**Serum proteome of healthy children after depletion of abundant proteins**

Serum was collected from healthy children who tested negative for SARS-CoV-2, as a reference group for a study of multisystem inflammatory syndrome in children (MIS-C). Before digestion, the 14 most abundant serum proteins (albumin, immunoglobulins, transferrin, haptoglobin and others) were removed with an affinity resin. Peptides were then measured by label-free data-independent acquisition mass spectrometry.

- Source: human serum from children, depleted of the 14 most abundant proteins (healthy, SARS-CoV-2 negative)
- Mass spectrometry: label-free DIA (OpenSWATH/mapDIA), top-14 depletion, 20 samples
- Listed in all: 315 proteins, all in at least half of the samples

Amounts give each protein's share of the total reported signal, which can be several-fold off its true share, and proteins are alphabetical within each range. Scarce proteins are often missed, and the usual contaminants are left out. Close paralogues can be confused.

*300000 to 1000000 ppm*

- ALB

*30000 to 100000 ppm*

- APOA1
- C3
- HPX

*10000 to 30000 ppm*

- A1BG
- A2M
- AHSG
- APOB
- CP
- GC
- SERPINA3
- SERPINC1
- TF
- TTR

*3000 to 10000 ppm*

- AFM
- APOA2
- APOA4
- APOH
- C4BPA
- CFB
- CFH
- CLU
- F2
- FN1
- GSN
- HP
- HRG
- IGHG1
- IGKC
- ITIH1
- ITIH2
- ITIH4
- KNG1
- PLG
- SERPINA1
- SERPING1
- VTN

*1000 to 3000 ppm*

- AGT
- AMBP
- APOC1
- APOC2
- APOC3
- APOD
- APOE
- AZGP1
- C5
- C9
- IGFALS
- IGHA1
- IGHG2
- LRG1
- LUM
- ORM1
- PGLYRP2
- PPBP
- PROS1
- RBP4
- SERPIND1
- SERPINF2

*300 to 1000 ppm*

- APCS
- APOM
- C1QB
- C1QC
- C1R
- C1RL
- C1S
- C2
- C6
- C7
- C8A
- C8B
- C8G
- CFI
- CPN2
- ECM1
- F12
- HSPD1
- IGHG4
- IGHM
- IGKV3-11
- ITIH3
- KLKB1
- LAMB2
- ORM2
- PON1
- SAA4
- SERPINA4
- SERPINA6
- SERPINF1
- THBS1
- YWHAG

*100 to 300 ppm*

- ALCAM
- ANXA6
- APOL1
- ATRN
- BCHE
- BTD
- C1QA
- C4BPB
- CD14
- CFP
- CLEC3B
- CLTC
- CNDP1
- CPB2
- CPN1
- F10
- F13B
- FBLN1
- FCN3
- FETUB
- FGA
- GPLD1
- GPX3
- GTF2I
- HABP2
- HBA1
- HBB
- HSPA8
- IGFBP3
- IGHG3
- IGHV3-7
- IGKV3-20
- JCHAIN
- LGALS3BP
- PSMA6
- RPL7A
- SCIN
- SELENOP
- SERPINA5
- SERPINA7
- SHBG
- SND1
- TLN1
- TRIM25
- VWF
- WDR1
- XPO1

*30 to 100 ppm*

- ALDH18A1
- APOC4
- APOF
- BCL2L13
- CD5L
- CES1
- CFD
- CFHR1
- CFHR2
- CST3
- EPPK1
- F11
- F5
- FCN2
- G6PD
- GALK1
- GLUD1
- GP1BA
- HGFAC
- HPR
- HSPA4
- IGHA2
- IGHD
- IGHV1-2
- IGKV3-15
- IGLV3-19
- IGLV3-25
- LCAT
- LCP1
- LPA
- MASP1
- MASP2
- MBL2
- MPST
- P4HB
- PDIA3
- PF4
- PI16
- PON3
- PRG4
- PROZ
- QSOX1
- RPS9
- SERPINA10
- SPARC
- SRRM2
- STAT3
- TFRC
- TGFBI
- UBA7
- VASN
- YARS1

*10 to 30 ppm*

- ACTBL2
- ADIPOQ
- AHCY
- ALDOA
- ANPEP
- ATP5PO
- B2M
- CA1
- CCT3
- CDH5
- CDK5RAP3
- CHL1
- COL14A1
- CRISP3
- DBH
- DPP4
- EFEMP1
- F13A1
- F9
- FCGBP
- FLNA
- H6PD
- HSPA5
- IGKV2-30
- IGLV3-21
- KYNU
- LAMP2
- LBP
- LYZ
- MST1
- NCAM1
- NID1
- PCCA
- PCYOX1
- PKM
- PROC
- PSAP
- PTGDS
- PYGB
- PZP
- RBM14
- RPL3
- RPS11
- S100A8
- S100A9
- SELL
- STOM
- TAGLN2
- TNXB
- TPP2
- UGP2
- UTRN
- VCAM1
- VCL
- ZYX

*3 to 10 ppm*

- AOC3
- APMAP
- BST1
- CA2
- CAVIN2
- CD44
- CFHR5
- COL1A1
- COLEC11
- COMP
- CRTAC1
- DARS1
- EIF4H
- FBP1
- GAPDH
- GGH
- GLIPR2
- GSTO1
- HBD
- ICAM1
- IL1RAP
- ITGB1
- LAMB1
- LDHB
- LMNB1
- LTF
- LYVE1
- MAN1A1
- MCAM
- P08107
- PEPD
- PFN1
- PLTP
- PRDX2
- PRDX6
- PTPRJ
- RO60
- SOD3
- TBCA
- TKT
- URB2
- VCP
- YWHAZ

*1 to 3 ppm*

- CALR
- CD163
- COL18A1
- CORO1A
- FKBP5
- GCLC
- HSP90B1
- MIA3
- MMP9
- NRP1
- PPIA
- PSMB1
- PTPRG
- RNASE1
- SH3BGRL3
- TMSB4X

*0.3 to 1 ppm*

- ALDOB
- CAMP
- FTL
- ITGB3
- PLEK
- POSTN
- S100A6
- TIMP1
- TNC
- TPM4
- VASP

Apolipoproteins, complement C3, hemopexin and serine protease inhibitors dominate the list, as expected for serum. Depletion is incomplete, so residual albumin, transferrin, alpha-2-macroglobulin and immunoglobulins still rank high, but their positions do not reflect their native serum levels.